# Saccharomyces cerevisiae NAB2 Nuclear polyadenylated RNA-binding protein NAB2

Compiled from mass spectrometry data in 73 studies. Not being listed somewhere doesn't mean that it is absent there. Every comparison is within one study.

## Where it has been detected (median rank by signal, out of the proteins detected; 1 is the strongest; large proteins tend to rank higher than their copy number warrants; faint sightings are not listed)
  colonies [no. 920 of 2500 (1 study)]
  cultured cells [no. 1200 of 3300 (66 studies, middle half 980 to 1500)]
  meiotic cells [no. 1300 of 2600 (1 study)]

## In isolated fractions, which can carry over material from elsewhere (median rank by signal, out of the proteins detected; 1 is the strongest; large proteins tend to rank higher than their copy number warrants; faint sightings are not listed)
  cultured cells, chromatin [no. 480 of 4000 (1 study)]
  cultured cells, 6,000 g pellet [no. 950 of 4000 (1 study)]
  cultured cells, 12,000 g pellet [no. 940 of 3600 (1 study)]
  cultured cells, 24,000 g pellet [no. 920 of 3400 (1 study)]
  cultured cells, insoluble fraction [no. 930 of 3300 (1 study)]
  cultured cells, 1,000 g pellet [no. 1100 of 3900 (1 study)]

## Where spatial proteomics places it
  nucleus [yeast cells]

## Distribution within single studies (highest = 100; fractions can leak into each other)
  fractions of cultured cells: whole 100, crude membranes 51, carbonate-washed membranes 13, ER membranes, Rtn1 immunoisolation 10
  fractions of cultured cells: 6,000 g pellet 100, 1,000 g pellet 92, 3,000 g pellet 83, 12,000 g pellet 74, down to cytosol 36

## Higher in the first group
  42 °C for 30 min vs 25 °C — Saccharomyces cerevisiae cultures (total lysate) — 3.5x (n=3)
  nitrogen limitation (C/N 30) vs carbon limitation — Saccharomyces cerevisiae chemostat cultures at dilution rate 0.2 per hour — 1.4x (n=2)
  nitrogen limitation (C/N 50) vs carbon limitation — Saccharomyces cerevisiae chemostat cultures at dilution rate 0.2 per hour — 1.6x (n=2)
  10 h vs 0 h in sporulation medium — diploid SK1 budding yeast cells — 1.6x (n=3)
  rrp6 deletion vs wild type, both naive — Saccharomyces cerevisiae BY4741 rrp6 deletion cells vs Saccharomyces cerevisiae BY4741 wild-type cells — 2.7x (n=4)
  heat stress (39 C) vs unstressed, supernatant fraction — high-speed sedimentation fractions of cross-linked lysate of Saccharomyces cerevisiae cells expressing Myc-tagged Tpk3 — 1.6x (n=3)
  8 mM DTT (2 h) vs untreated — whole-cell homogenate of Saccharomyces cerevisiae (strain SSY122) cells grown in SCD medium — 1.6x (n=3)
  strain YSy764 vs wild-type BY4741, both in SC medium — Saccharomyces cerevisiae cells — 5.5x (n=3)
  strain YSy764 vs wild-type BY4741, both in SCG medium — Saccharomyces cerevisiae cells — 6.6x (n=3)

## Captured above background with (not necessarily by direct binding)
  HA-PUB1 WT pull-down vs background control pull-down — anti-HA pull-downs from Saccharomyces cerevisiae cell lysates — 4x (n=5)
  Pab1-TAP pull-down vs total extract — TAP-tag purifications from Saccharomyces cerevisiae cells vs total protein extract of Saccharomyces cerevisiae cells — 4.5x (n=3)
  Pat1-TAP pull-down vs total extract — TAP-tag purifications from Saccharomyces cerevisiae cells vs total protein extract of Saccharomyces cerevisiae cells — 5.1x (n=3)
  Prp43-TAP pull-down vs untagged control pull-down — TAP pull-downs from Saccharomyces cerevisiae BY4741 cells grown in YPD — 22x (n=4)
  FLAG-tagged Jlp2 pull-down vs HA-tagged Jlp2 control — anti-FLAG pull-downs from Saccharomyces cerevisiae cells — 8.6x (n=4)

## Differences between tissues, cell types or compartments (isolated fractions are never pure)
  Elo3-isolated ER membranes vs whole cell lysate — Saccharomyces cerevisiae cells expressing Elo3 bait grown in SCD complete medium — 4.4x lower (n=3)
  Rtn1-isolated ER membranes vs whole cell lysate — Saccharomyces cerevisiae cells expressing Rtn1 bait grown in SCD complete medium — 5.6x lower (n=3)

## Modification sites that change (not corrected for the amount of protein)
  T254 phosphorylation (P32505): rim15 deletion vs wild type, both treated with rapamycin for 1 h — Saccharomyces cerevisiae cells grown in synthetic dextrose complete medium — 3x lower (n=3)
  T254 phosphorylation (P32505): nitrogen starvation vs exponential growth, wild type — Saccharomyces cerevisiae wild-type cells grown in synthetic dextrose complete medium — 2x lower (n=6)